**Hypsibius exemplaris BV898_07154 (Branched-chain-amino-acid transaminase)**

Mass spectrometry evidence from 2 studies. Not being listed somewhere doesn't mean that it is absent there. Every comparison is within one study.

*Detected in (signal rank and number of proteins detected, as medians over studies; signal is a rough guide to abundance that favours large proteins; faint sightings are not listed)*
* whole organism: #740 of 2700 (1 study)
* whole body: #1100 of 2000 (1 study)

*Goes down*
* 500 Gy gamma irradiation with 18 h recovery vs untreated, in whole adult Hypsibius exemplaris tardigrades: 1.8-fold (n=3)